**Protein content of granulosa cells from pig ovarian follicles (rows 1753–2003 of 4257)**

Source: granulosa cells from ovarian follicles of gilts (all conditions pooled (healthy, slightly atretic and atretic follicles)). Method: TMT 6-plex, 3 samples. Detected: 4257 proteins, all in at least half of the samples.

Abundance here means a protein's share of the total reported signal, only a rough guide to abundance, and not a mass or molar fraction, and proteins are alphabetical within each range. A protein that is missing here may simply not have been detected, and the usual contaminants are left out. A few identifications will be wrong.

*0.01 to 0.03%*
Symbol	Name
ABCF2	Uncharacterized protein
ACSL6	Uncharacterized protein
ACTR1A	Alpha-centractin
ACTR8	Uncharacterized protein
AGO2	Uncharacterized protein
AK3	GTP:AMP phosphotransferase AK3, mitochondrial
AKT2	Uncharacterized protein
ALDOC	Fructose-bisphosphate aldolase
AMIGO2	Uncharacterized protein
ANKLE2	Uncharacterized protein
APAF1	Apoptotic protease-activating factor 1
ARHGAP21	Uncharacterized protein
ARL6IP5	PRA1 family protein 3
ARMCX3	Uncharacterized protein
ASUN	Integrator complex subunit 13
ATM	Serine-protein kinase ATM
ATP11B	Phospholipid-transporting ATPase
ATP5IF1	ATPase inhibitor, mitochondrial
ATP6V1E1	Uncharacterized protein
BAG5	Uncharacterized protein
BAZ1A	Uncharacterized protein
BCL2L13	Uncharacterized protein
BNC2	Uncharacterized protein
BRAT1	Uncharacterized protein
BRD7	Uncharacterized protein
C19orf52	Translocase of inner mitochondrial membrane 29
CAAP1	Uncharacterized protein
CALD1	Uncharacterized protein
CAPN15	Uncharacterized protein
CAPZA2	F-actin-capping protein subunit alpha-2
CBX1	Uncharacterized protein
CC2D1A	Coiled-coil and C2 domain containing 1A
CCDC90B	Uncharacterized protein
CFB	Complement factor B
CHP1	Uncharacterized protein
CHPF	Uncharacterized protein
CKAP1	Cytoskeleton-associated protein 1
COL4A1	Uncharacterized protein
COPE	Uncharacterized protein
CPSF1	Uncharacterized protein
CPSF2	Cleavage and polyadenylation specificity factor subunit 2
CREBBP	Uncharacterized protein
CTSZ	Cathepsin Z
CXorf56	STING ER exit protein
CXXC1	Uncharacterized protein
CYB5D2	Uncharacterized protein
DBI	Acyl-CoA-binding protein
DDAH1	Uncharacterized protein
DDX20	Uncharacterized protein
DICER1	Uncharacterized protein
DIS3L2	DIS3-like exonuclease 2
DNAJC1	Uncharacterized protein
DNAJC19	Uncharacterized protein
DNMT3A	Uncharacterized protein
DNTTIP2	Uncharacterized protein
DOCK10	Uncharacterized protein
DOCK11	Dedicator of cytokinesis 11
DOHH	Deoxyhypusine hydroxylase
EDC3	Uncharacterized protein
EEA1	Uncharacterized protein
EIF3M	Eukaryotic translation initiation factor 3 subunit M
EMC3	Uncharacterized protein
EP400	Uncharacterized protein
EPHX1	Epoxide hydrolase 1
ERO1A	ERO1-like protein alpha
F1RWX0	Uncharacterized protein
F1SCS0	Uncharacterized protein
F1SDG7	Uncharacterized protein
FAIM	Uncharacterized protein
FAM213A	Uncharacterized protein
FBLN1	Fibulin-1
FERMT2	Uncharacterized protein
FILIP1L	Uncharacterized protein
FMNL2	Uncharacterized protein
FNDC3A	Uncharacterized protein
GALE	Uncharacterized protein
GCDH	Glutaryl-CoA dehydrogenase, mitochondrial
GGPS1	Uncharacterized protein
GMPPB	Mannose-1-phosphate guanylyltransferase catalytic subunit beta
GNL1	Uncharacterized protein
GNL2	Uncharacterized protein
GPAA1	Uncharacterized protein
GPC1	Uncharacterized protein
GRHPR	Uncharacterized protein
GRWD1	Uncharacterized protein
GTF2F1	Uncharacterized protein
HACD3	Very-long-chain (3R)-3-hydroxyacyl-CoA dehydratase
HAT1	Uncharacterized protein
HN1L	HN1-like protein
HPX	Hemopexin
HSPBP1	Uncharacterized protein
HTATIP2	Uncharacterized protein
I3LAI3	Uncharacterized protein
I3LCX2	Uncharacterized protein
I3LD66	Uncharacterized protein
I3LGX4	Uncharacterized protein
I3LJE7	Uncharacterized protein
I3LKQ2	Uncharacterized protein
I3LLJ1	Uncharacterized protein
I3LS04	Uncharacterized protein
IARS	Isoleucine--tRNA ligase, cytoplasmic
IKBKAP	Elongator complex protein 1
IPO7	Uncharacterized protein
IRF2BP1	Uncharacterized protein
IVNS1ABP	Uncharacterized protein
K7GLW1	PHD finger protein 6
KDM6A	Uncharacterized protein
KIF15	Uncharacterized protein
KIF21A	Uncharacterized protein
KIF3B	Kinesin-like protein
LARP4	Uncharacterized protein
LEMD3	Uncharacterized protein
LGALS8	Galectin
LOC100152415	Uncharacterized protein
LOC100155374	Uncharacterized protein
LOC100510904	Uncharacterized protein
LOC100515730	Inositol 1,4,5-trisphosphate receptor
LOC100516838	Uncharacterized protein
LOC100518399	RuvB-like helicase
LOC100518876	Sorting nexin
LOC100521234	Uncharacterized protein
LOC100526118	Glutathione S-transferase
LOC100625749	Phosphoribosyl pyrophosphate synthase-associated protein 2
LOC100626701	Uncharacterized protein
LOC100737702	Rho guanine nucleotide exchange factor 7
LOC100738684	Malignant T-cell-amplified sequence
LOC100738785	DNA-directed RNA polymerase II subunit RPB11-a
LOC106507681	Uncharacterized protein
MAN2B1	Alpha-mannosidase
MBF1	Multiprotein bridging factor 1
MBNL1	Uncharacterized protein
MCEE	Uncharacterized protein
MEPCE	Uncharacterized protein
MESDC2	LRP chaperone MESD
METTL10	Protein-lysine N-methyltransferase METTL10
MKRN2	Uncharacterized protein
MRPL40	Uncharacterized protein
MRPL47	Uncharacterized protein
MRPS26	Uncharacterized protein
MRPS6	Uncharacterized protein
MX1	Interferon-induced GTP-binding protein Mx1
MYLK	Myosin light chain kinase, smooth muscle
NARFL	Cytosolic iron-sulfur assembly component 3
NAXE	NAD(P)H-hydrate epimerase
NCK1	Uncharacterized protein
NCOA3	Uncharacterized protein
NDUFB6	NADH dehydrogenase 1 beta subcomplex 6
NDUFB9	Uncharacterized protein
NEK9	Uncharacterized protein
NELFA	Uncharacterized protein
NELFE	Uncharacterized protein
NGLY1	Uncharacterized protein
NPC1	NPC intracellular cholesterol transporter 1
NRAS	GTPase NRas
NTMT1	Uncharacterized protein
NUDCD2	Uncharacterized protein
NUDT5	Uncharacterized protein
OLFML2A	Olfactomedin-like protein 2A
ORC3	Uncharacterized protein
ORC5	Uncharacterized protein
OXA1L	Uncharacterized protein
PAP7	Uncharacterized protein
PARP2	
PCOLCE	Uncharacterized protein
PDAP1	Uncharacterized protein
PDCD5	Programmed cell death protein 5
PECR	Uncharacterized protein
PFDN5	Uncharacterized protein
PGM2	Uncharacterized protein
PHF14	Uncharacterized protein
PHYH	Uncharacterized protein
PIGU	Uncharacterized protein
PLOD2	Uncharacterized protein
PLXNC1	Uncharacterized protein
PON2	Uncharacterized protein
PPIF	Peptidyl-prolyl cis-trans isomerase
PPIL2	Uncharacterized protein
PPP4R3A	Uncharacterized protein
PRKCA	Uncharacterized protein
PRKCD	Protein kinase C delta type
PRP4K	Serine/threonine-protein kinase PRP4 homolog
PRPF39	Uncharacterized protein
PRR14	Uncharacterized protein
PRR15	Uncharacterized protein
PSME1	Proteasome activator complex subunit 1
PSME3	Proteasome activator complex subunit 3
PUS7	Pseudouridylate synthase 7 homolog
QRICH1	Uncharacterized protein
QSOX1	Sulfhydryl oxidase
RABEP2	Uncharacterized protein
RABGEF1	Uncharacterized protein
RAD23A	Uncharacterized protein
RB1	Uncharacterized protein
RBFOX2	Uncharacterized protein
RBM15B	Uncharacterized protein
RDH14	Uncharacterized protein
REPS1	Uncharacterized protein
RHEB	Uncharacterized protein
RHOT1	Mitochondrial Rho GTPase
RING1	Ring finger protein 1
RPL26L1	Uncharacterized protein
RPRD2	Uncharacterized protein
RPS26	Small ribosomal subunit protein eS26
RPS6KA3	Uncharacterized protein
RRP7A	Uncharacterized protein
S100A11	Protein S100-A11
SAFB2	Uncharacterized protein
SCAF8	Uncharacterized protein
SCAMP2	Uncharacterized protein
SCYL1	Uncharacterized protein
SEPT10	Uncharacterized protein
SERPIND1	Uncharacterized protein
SGPL1	Uncharacterized protein
SH3BGRL	SH3 domain-binding glutamic acid-rich-like protein
SLC25A1	Uncharacterized protein
SLC25A20	Uncharacterized protein
SNTB2	Uncharacterized protein
SOD1	Superoxide dismutase [Cu-Zn]
SPOCK3	Uncharacterized protein
SRM	Uncharacterized protein
SRPX	Uncharacterized protein
SRSF10	Uncharacterized protein
TBC1D5	Uncharacterized protein
THOC1	Uncharacterized protein
THUMPD1	Uncharacterized protein
TIMM8A	Uncharacterized protein
TIPRL	Uncharacterized protein
TMCO1	Calcium load-activated calcium channel
TMED1	Uncharacterized protein
TMEM214	Uncharacterized protein
TMTC3	Uncharacterized protein
TMX3	Uncharacterized protein
TPPP3	Uncharacterized protein
TRA2B	Uncharacterized protein
TRNT1	Uncharacterized protein
TUBGCP3	Gamma-tubulin complex component
TXNDC9	Uncharacterized protein
TXNRD1	Thioredoxin reductase 1, cytoplasmic
UBE2J1	Uncharacterized protein
UBE2Z	Uncharacterized protein
UBXN1	Uncharacterized protein
UBXN6	Uncharacterized protein
UGDH	UDP-glucose 6-dehydrogenase
USP4	Uncharacterized protein
VAMP3	Uncharacterized protein
VPS16	Uncharacterized protein
VPS36	Uncharacterized protein
WDR91	Uncharacterized protein
XPNPEP1	Uncharacterized protein
ZC3H15	Uncharacterized protein
ZFP36L2	Uncharacterized protein